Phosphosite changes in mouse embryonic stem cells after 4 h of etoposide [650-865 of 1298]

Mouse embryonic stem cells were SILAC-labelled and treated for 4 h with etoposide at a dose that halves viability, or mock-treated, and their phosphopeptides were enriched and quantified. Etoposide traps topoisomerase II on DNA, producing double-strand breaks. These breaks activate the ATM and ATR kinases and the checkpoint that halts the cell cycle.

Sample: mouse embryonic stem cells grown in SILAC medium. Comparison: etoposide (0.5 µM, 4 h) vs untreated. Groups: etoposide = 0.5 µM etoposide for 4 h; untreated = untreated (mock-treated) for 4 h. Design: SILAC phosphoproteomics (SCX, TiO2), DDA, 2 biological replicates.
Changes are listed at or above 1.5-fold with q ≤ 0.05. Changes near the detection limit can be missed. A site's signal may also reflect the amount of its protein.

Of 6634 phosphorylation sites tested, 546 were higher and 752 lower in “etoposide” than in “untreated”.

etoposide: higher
• Eras S8 (GTPase ERas) [Q7TN89] | 1.8-fold
• Erf T7 (ETS domain-containing transcription factor ERF) [P70459] | 1.8-fold
• Hspb1 S13 (Heat shock protein beta-1) [P14602] | 1.8-fold
• Mtcl1 S1371 (Microtubule cross-linking factor 1) [Q3UHU5] | 1.8-fold
• Gab1 S402 (GRB2-associated-binding protein 1) [Q9QYY0] | 1.8-fold
• Pabir2 S130 (PABIR family member 2) [Q6NZE7] | 1.8-fold
• Zgpat S70 (Zinc finger CCCH-type with G patch domain-containing protein) [Q8VDM1] | 1.8-fold
• Kif5b S945 (Kinesin-1 heavy chain) [Q61768] | 1.8-fold
• Ube4b S5 (Ubiquitin conjugation factor E4 B) [Q9ES00] | 1.8-fold
• Sash1 S400 (SAM and SH3 domain-containing protein 1) [P59808] | 1.8-fold
• Tanc1 S1675 (Protein TANC1) [Q0VGY8] | 1.8-fold
• Dab2ip S747 (Disabled homolog 2-interacting protein) [Q3UHC7] | 1.8-fold
• Clasp2 S570 (CLIP-associating protein 2) [Q8BRT1] | 1.8-fold
• Akap12 T20 (A-kinase anchor protein 12) [Q9WTQ5] | 1.8-fold
• Ptpn14 S486 (Tyrosine-protein phosphatase non-receptor type 14) [Q62130] | 1.8-fold
• Huwe1 S2370 (E3 ubiquitin-protein ligase HUWE1) [Q7TMY8] | 1.8-fold
• Hspb1 T147 (Heat shock protein beta-1) [P14602] | 1.8-fold
• Ptprk T872 (Receptor-type tyrosine-protein phosphatase kappa) [P35822] | 1.8-fold
• Ncoa3 S847 (Nuclear receptor coactivator 3) [O09000] | 1.8-fold
• Fam83h S970 (Protein FAM83H) [Q148V8] | 1.8-fold
• Pom121 S369 (Nuclear envelope pore membrane protein POM 121) [Q8K3Z9] | 1.8-fold
• Rps6ka1 T562 (Ribosomal protein S6 kinase) [P18653] | 1.8-fold
• Ncaph2 S494 (Condensin-2 complex subunit H2) [Q8BSP2] | 1.8-fold
• Plekhf2 S16 (Pleckstrin homology domain-containing family F member 2) [Q91WB4] | 1.8-fold
• Mtor T1162 (Serine/threonine-protein kinase mTOR) [Q9JLN9] | 1.8-fold
• Zkscan3 T136 (Zinc finger protein with KRAB and SCAN domains 3) [Q91VW9] | 1.8-fold
• Shroom3 S1617 (Protein Shroom3) [Q9QXN0] | 1.8-fold
• Ctnnd1 S252 (Catenin delta-1) [P30999] | 1.8-fold
• Rhpn2 S654 (Rhophilin-2) [Q8BWR8] | 1.8-fold
• Plec S4396 (Plectin) [Q9QXS1] | 1.8-fold
• Cars1 S390 (Cysteine--tRNA ligase, cytoplasmic) [Q9ER72] | 1.8-fold
• Eml4 S79 (Echinoderm microtubule-associated protein-like 4) [Q3UMY5] | 1.8-fold
• Srrm2 S946 (Serine/arginine repetitive matrix protein 2) [Q8BTI8] | 1.7-fold
• Bltp1 S2755 (Bridge-like lipid transfer protein family member 1) [A2AAE1] | 1.7-fold
• Nap1l1 S143 (Nucleosome assembly protein 1-like 1) [P28656] | 1.7-fold
• Trim28 S501 (Transcription intermediary factor 1-beta) [Q62318] | 1.7-fold
• Nexn S16 (Nexilin) [Q7TPW1] | 1.7-fold
• Htt S398 (Huntingtin) [P42859] | 1.7-fold
• Hirip3 S231 and/or S234 (HIRA-interacting protein 3) [Q8BLH7] | 1.7-fold
• Mxra7 S79 (Matrix-remodeling-associated protein 7) [Q9CZH7] | 1.7-fold
• Ncapg S991 (Non-SMC condensin I complex, subunit G) [E9PWG6] | 1.7-fold
• Golgb1 S507 (Golgin B1) [E9QAH1] | 1.7-fold
• Kank2 S83 (KN motif and ankyrin repeat domain-containing protein 2) [Q8BX02] | 1.7-fold
• Smarcal1 S118 (SWI/SNF-related matrix-associated actin-dependent regulator of chromatin subfamily A-like protein 1) [Q8BJL0] | 1.7-fold
• Tns3 S648 (Tensin-3) [Q5SSZ5] | 1.7-fold
• Tcof1 T860 (Treacle protein) [O08784] | 1.7-fold
• Eml3 S177 (Echinoderm microtubule-associated protein-like 3) [Q8VC03] | 1.7-fold
• Bicral S1037 (BRD4-interacting chromatin-remodeling complex-associated protein-like) [Q8CHH5] | 1.7-fold
• Bnc2 S932 (Zinc finger protein basonuclin-2) [Q8BMQ3] | 1.7-fold
• Bax S4 (Apoptosis regulator BAX) [Q07813] | 1.7-fold
• Lmna S637 (Prelamin-A/C) [P48678] | 1.7-fold
• Rbm39 S341 (RNA-binding protein 39) [Q8VH51] | 1.7-fold
• Shroom4 S1010 (Protein Shroom4) [Q1W617] | 1.7-fold
• Tp53bp1 S464 (TP53-binding protein 1) [P70399] | 1.7-fold
• Atf2 T51 (Cyclic AMP-dependent transcription factor ATF-2) [P16951] | 1.7-fold
• Arhgdia S24 (Rho GDP-dissociation inhibitor 1) [Q99PT1] | 1.7-fold
• Jun S63 (Transcription factor Jun) [P05627] | 1.7-fold
• Zcchc8 T474 (Zinc finger CCHC domain-containing protein 8) [Q9CYA6] | 1.7-fold
• Pnpla2 S430 (Patatin-like phospholipase domain-containing protein 2) [Q8BJ56] | 1.7-fold
• Mideas S653 (Mitotic deacetylase associated SANT domain protein) [E9Q2I4] | 1.7-fold
• Kcnh2 S322 (Potassium voltage-gated channel subfamily H member 2) [O35219] | 1.7-fold
• Trpm7 S1403 (Transient receptor potential cation channel subfamily M member 7) [Q923J1] | 1.7-fold
• Cdk1 T14 (Cyclin-dependent kinase 1) [P11440] | 1.7-fold
• Cdk2 T14 (Cyclin-dependent kinase 2) [P97377] | 1.7-fold
• Clip1 S194 (CAP-Gly domain-containing linker protein 1) [Q922J3] | 1.7-fold
• Stag2 S1064 (Cohesin subunit SA-2) [O35638] | 1.7-fold
• Eif4enif1 S341 (Eukaryotic translation initiation factor 4E transporter) [Q9EST3] | 1.7-fold
• Igdcc4 S1238 (Immunoglobulin superfamily DCC subclass member 4) [Q9EQS9] | 1.7-fold
• Gtse1 S599 (G2 and S phase-expressed protein 1) [Q8R080] | 1.7-fold
• Ncdn S2 (Neurochondrin) [Q9Z0E0] | 1.7-fold
• Palb2 S462 (Partner and localizer of BRCA2) [Q3U0P1] | 1.7-fold
• Rbm22 S142 (Pre-mRNA-splicing factor RBM22) [Q8BHS3] | 1.7-fold
• Gtf3c4 S607 (General transcription factor 3C polypeptide 4) [Q8BMQ2] | 1.7-fold
• Ube4b S105 (Ubiquitin conjugation factor E4 B) [Q9ES00] | 1.7-fold
• Ttc7b S673 (Tetratricopeptide repeat protein 7B) [E9Q6P5] | 1.7-fold
• Nanos1 S10 (Nanos homolog 1) [Q80WY3] | 1.7-fold
• Foxo3 S424 (Forkhead box protein O3) [Q9WVH4] | 1.7-fold
• Arhgap28 S53 (Rho GTPase-activating protein 28) [Q8BN58] | 1.7-fold
• Itsn2 S211 (Intersectin-2) [Q9Z0R6] | 1.7-fold
• Eif3c S9 (Eukaryotic translation initiation factor 3 subunit C) [Q8R1B4] | 1.7-fold
• Arhgap23 S1454 (Rho GTPase-activating protein 23) [Q69ZH9] | 1.7-fold
• Akap13 S1869 (A-kinase anchor protein 13) [E9Q394] | 1.7-fold
• Trappc10 S684 (Trafficking protein particle complex subunit 10) [Q3TLI0] | 1.7-fold
• Picalm S307 (Phosphatidylinositol-binding clathrin assembly protein) [Q7M6Y3] | 1.7-fold
• Rab11fip1 S158 (Rab11 family-interacting protein 1) [Q9D620] | 1.7-fold
• Trim24 S1029 (Transcription intermediary factor 1-alpha) [Q64127] | 1.7-fold
• Zbtb21 T459 (Zinc finger and BTB domain containing 21) [G3X9A3] | 1.7-fold
• Sec22b S137 (Vesicle-trafficking protein SEC22b) [O08547] | 1.7-fold
• Cnbp S49 (CCHC-type zinc finger nucleic acid binding protein) [P53996] | 1.7-fold
• Dgcr8 S373 (Microprocessor complex subunit DGCR8) [Q9EQM6] | 1.7-fold
• Arhgef2 S151 (Rho guanine nucleotide exchange factor 2) [Q60875] | 1.7-fold
• Hmgn1 T70 (Non-histone chromosomal protein HMG-14) [D3Z607] | 1.7-fold
• Dab2ip S728 (Disabled homolog 2-interacting protein) [Q3UHC7] | 1.6-fold
• Map4k4 S794 (Mitogen-activated protein kinase kinase kinase kinase 4) [P97820] | 1.6-fold
• Nherf1 S273 (Na(+)/H(+) exchange regulatory cofactor NHE-RF1) [P70441] | 1.6-fold
• H1-4 S2 (Histone H1.4) [P43274] | 1.6-fold
• H1-1 S2 (Histone H1.1) [P43275] | 1.6-fold
• Mapk4 S186 (Mitogen-activated protein kinase 4) [Q6P5G0] | 1.6-fold
• Iqgap2 S16 (Ras GTPase-activating-like protein IQGAP2) [Q3UQ44] | 1.6-fold
• Psmd4 S256 (26S proteasome non-ATPase regulatory subunit 4) [O35226] | 1.6-fold
• Dusp16 S397 (Dual specificity protein phosphatase 8) [Q6PCP3] | 1.6-fold
• Cep170b S1122 (Centrosomal protein of 170 kDa protein B) [Q80U49] | 1.6-fold
• Epha2 S902 (Ephrin type-A receptor 2) [Q03145] | 1.6-fold
• Arhgap35 S770 (Rho GTPase-activating protein 35) [Q91YM2] | 1.6-fold
• Mink1 S746 (Misshapen-like kinase 1) [Q9JM52] | 1.6-fold
• Prmt3 S24 (Protein arginine N-methyltransferase 3) [Q922H1] | 1.6-fold
• Wrnip1 T116 (ATPase WRNIP1) [Q91XU0] | 1.6-fold
• Ascc1 S63 (Activating signal cointegrator 1 complex subunit 1) [Q9D8Z1] | 1.6-fold

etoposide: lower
• Atrx S876 (Transcriptional regulator ATRX) [Q61687] | 2.4-fold
• Dlc1 S89 (Rho GTPase-activating protein 7) [Q9R0Z9] | 2.4-fold
• Chaf1a T195 (Chromatin assembly factor 1 subunit A) [Q9QWF0] | 2.3-fold
• Ehd1 S456 (EH domain-containing protein 1) [Q9WVK4] | 2.3-fold
• Klc4 S460 (Kinesin light chain 4) [Q9DBS5] | 2.3-fold
• Cul4b S82 (Cullin-4B) [A2A432] | 2.3-fold
• Cdca2 S572 (Cell division cycle-associated protein 2) [Q14B71] | 2.3-fold
• Hcfc1 S598 (Host cell factor 1) [Q61191] | 2.3-fold
• Mkl1 S320 (MKL/myocardin-like protein 1) [D3YUG5] | 2.3-fold
• Nifk S253 (MKI67 FHA domain-interacting nucleolar phosphoprotein) [Q91VE6] | 2.3-fold
• Gtf2i S210 (General transcription factor II-I) [Q9ESZ8] | 2.3-fold
• Apbb2 T34 (Amyloid beta A4 precursor protein-binding family B member 2) [Q9DBR4] | 2.3-fold
• Top2a S1239 (DNA topoisomerase 2-alpha) [Q01320] | 2.3-fold
• Hdac6 S859 (Protein deacetylase HDAC6) [Q9Z2V5] | 2.3-fold
• Eif2a S513 (Eukaryotic translation initiation factor 2A) [Q8BJW6] | 2.3-fold
• Hnrnpc S229 (Heterogeneous nuclear ribonucleoproteins C1/C2) [Q9Z204] | 2.3-fold
• Ehbp1 S719 (EH domain-binding protein 1) [Q69ZW3] | 2.3-fold
• Thoc1 S2 (THO complex subunit 1) [Q8R3N6] | 2.3-fold
• Dnajc2 S183 (DnaJ homolog subfamily C member 2) [P54103] | 2.3-fold
• Kif20b S806 (Kinesin-like protein KIF20B) [Q80WE4] | 2.2-fold
• Nap1l4 S5 (Nucleosome assembly protein 1-like 4) [Q78ZA7] | 2.2-fold
• Slain1 S200 (SLAIN motif-containing protein 1) [Q68FF7] | 2.2-fold
• Smtn S304 (Smoothelin) [Q921U8] | 2.2-fold
• Utp14b T440 (U3 small nucleolar RNA-associated protein 14 homolog B) [Q6EJB6] | 2.2-fold
• Map1b T1928 (Microtubule-associated protein 1B) [P14873] | 2.2-fold
• Amot S693 (Angiomotin) [Q8VHG2] | 2.2-fold
• Pdlim1 S144 (PDZ and LIM domain protein 1) [O70400] | 2.2-fold
• Tet1 S2024 (Methylcytosine dioxygenase TET1) [Q3URK3] | 2.2-fold
• Ncaph S83 (Condensin complex subunit 2) [Q8C156] | 2.2-fold
• Casp8ap2 S1889 (CASP8-associated protein 2) [Q9WUF3] | 2.2-fold
• Gli1 S941 (Zinc finger protein GLI1) [P47806] | 2.2-fold
• Ckap2l T391 (Cytoskeleton-associated protein 2-like) [Q7TS74] | 2.2-fold
• Gse1 S899 (Genetic suppressor element 1) [Q3U3C9] | 2.2-fold
• Fbrsl1 S34 (Fibrosin-like 1) [A0A0G2JDI2] | 2.2-fold
• Scaf11 S1187 (SR-related CTD-associated factor 11) [E9PZM7] | 2.2-fold
• Cnot3 T529 (CCR4-NOT transcription complex subunit 3) [Q8K0V4] | 2.2-fold
• Rif1 S1847 (Telomere-associated protein RIF1) [Q6PR54] | 2.2-fold
• Alyref S8 (THO complex subunit 4) [O08583] | 2.2-fold
• Nap1l4 T51 (Nucleosome assembly protein 1-like 4) [Q78ZA7] | 2.2-fold
• Raver1 S652 (Ribonucleoprotein PTB-binding 1) [Q9CW46] | 2.2-fold
• Cenpc S647 (Centromere protein C) [P49452] | 2.2-fold
• Blm S247 (RecQ-like DNA helicase BLM) [O88700] | 2.2-fold
• Tprn S196 (Taperin) [A2AI08] | 2.2-fold
• Lig1 T232 (DNA ligase) [P37913] | 2.2-fold
• Mybbp1a T1251 (Myb-binding protein 1A) [Q7TPV4] | 2.2-fold
• Zcchc8 S411 (Zinc finger CCHC domain-containing protein 8) [Q9CYA6] | 2.2-fold
• Hdac4 S549 (Histone deacetylase 4) [Q6NZM9] | 2.2-fold
• Rad51c S11 (DNA repair protein RAD51 homolog 3) [Q924H5] | 2.2-fold
• Rb1cc1 S243 (RB1-inducible coiled-coil protein 1) [Q9ESK9] | 2.2-fold
• Haus6 S550 (HAUS augmin-like complex, subunit 6) [Q6NV99] | 2.2-fold
• Surf6 S97 (Surfeit locus protein 6) [P70279] | 2.2-fold
• Foxn3 S242 (Forkhead box protein N3) [Q499D0] | 2.2-fold
• Pou5f1 S12 (POU domain, class 5, transcription factor 1) [P20263] | 2.1-fold
• Tbc1d15 S662 (TBC1 domain family member 15) [Q9CXF4] | 2.1-fold
• Sugp1 S134 (SURP and G-patch domain-containing protein 1) [Q8CH02] | 2.1-fold
• Dido1 S657 (Death-inducer obliterator 1) [Q8C9B9] | 2.1-fold
• Rangap1 S430 (Ran GTPase-activating protein 1) [P46061] | 2.1-fold
• Ankle2 S886 (Ankyrin repeat and LEM domain-containing protein 2) [Q6P1H6] | 2.1-fold
• Utp14b S443 (U3 small nucleolar RNA-associated protein 14 homolog B) [Q6EJB6] | 2.1-fold
• Wwc1 S438 (Protein KIBRA) [Q5SXA9] | 2.1-fold
• Atxn3 S219 (Ataxin-3) [Q9CVD2] | 2.1-fold
• Nol7 S129 (U3 small nucleolar RNA-associated protein NOL7) [Q9D7Z3] | 2.1-fold
• Rpl13 S77 (Large ribosomal subunit protein eL13) [P47963] | 2.1-fold
• Ranbp2 S2107 (E3 SUMO-protein ligase RanBP2) [Q9ERU9] | 2.1-fold
• Arhgap9 S197 (Rho GTPase activating protein 9) [Q8QZW8] | 2.1-fold
• Znf609 S841 (Zinc finger protein 609) [Q8BZ47] | 2.1-fold
• Spen S1416 (Msx2-interacting protein) [Q62504] | 2.1-fold
• Bclaf1 S177 (Bcl-2-associated transcription factor 1) [Q8K019] | 2.1-fold
• Mybbp1a S1164 (Myb-binding protein 1A) [Q7TPV4] | 2.1-fold
• Tns3 T632 (Tensin-3) [Q5SSZ5] | 2.1-fold
• Tns3 S860 (Tensin-3) [Q5SSZ5] | 2.1-fold
• Ajuba S115 (LIM domain-containing protein ajuba) [Q91XC0] | 2.1-fold
• Edc4 S849 (Enhancer of mRNA-decapping protein 4) [Q3UJB9] | 2.1-fold
• Arfgap2 S239 (ADP-ribosylation factor GTPase-activating protein 2) [Q99K28] | 2.1-fold
• Fignl1 T33 (Fidgetin-like protein 1) [Q8BPY9] | 2.1-fold
• Kif18a S744 (Kinesin-like protein KIF18A) [Q91WD7] | 2.1-fold
• Jam2 S286 (Junctional adhesion molecule B) [Q9JI59] | 2.1-fold
• Senp3 S52 (Sentrin-specific protease 3) [Q9EP97] | 2.1-fold
• Tbcb S110 (Tubulin-folding cofactor B) [Q9D1E6] | 2.1-fold
• Fzr1 S36 (Fizzy-related protein homolog) [Q9R1K5] | 2.1-fold
• Srrm2 T9 (Serine/arginine repetitive matrix protein 2) [Q8BTI8] | 2-fold
• Vim S55 (Vimentin) [P20152] | 2-fold
• Fam160a2 S516 (FTS and Hook-interacting protein) [F8WHJ1] | 2-fold
• N4bp1 S299 (NEDD4-binding protein 1) [Q6A037] | 2-fold
• Pdlim5 S111 (PDZ and LIM domain protein 5) [Q8CI51] | 2-fold
• Rbm27 S566 (RNA-binding protein 27) [Q5SFM8] | 2-fold
• Ccdc77 T4 (Coiled-coil domain-containing protein 77) [Q9CZH8] | 2-fold
• Znf516 T956 (Zinc finger protein 516) [Q7TSH3] | 2-fold
• Tcf20 S900 (Transcription factor 20) [Q9EPQ8] | 2-fold
• Emg1 T25 (Ribosomal RNA small subunit methyltransferase NEP1) [O35130] | 2-fold
• Kif22 T458 (Kinesin-like protein KIF22) [Q3V300] | 2-fold
• Tfdp1 S6 (Transcription factor Dp-1) [Q08639] | 2-fold
• Dennd4c S1221 (DENN domain-containing protein 4C) [A6H8H2] | 2-fold
• Larp1 S743 (La-related protein 1) [Q6ZQ58] | 2-fold
• Dgcr14 T441 (Protein DGCR14) [Q3UFM6] | 2-fold
• Ywhab S6 (14-3-3 protein beta/alpha) [Q9CQV8] | 2-fold
• Rbm7 S125 (RNA-binding protein 7) [Q9CQT2] | 2-fold
• Ptch1 S1183 (Protein patched homolog 1) [Q61115] | 2-fold
• Arid4a S679 (AT-rich interactive domain-containing protein 4A) [F8VPQ2] | 2-fold
• Son S1021 (Protein SON) [Q9QX47] | 2-fold
• Plaa S466 (Phospholipase A-2-activating protein) [P27612] | 2-fold
• Pqbp1 S245 (Polyglutamine-binding protein 1) [Q91VJ5] | 2-fold
• Pom121 S273 (Nuclear envelope pore membrane protein POM 121) [Q8K3Z9] | 2-fold
• Hells S498 (Lymphocyte-specific helicase) [Q60848] | 2-fold
• Rif1 S2208 (Telomere-associated protein RIF1) [Q6PR54] | 2-fold
• Morc1 S763 (MORC family CW-type zinc finger protein 1) [Q9WVL5] | 2-fold
• Ncoa3 S544 (Nuclear receptor coactivator 3) [O09000] | 2-fold
• Skt S1808 (Sickle tail protein) [A2AQ25] | 2-fold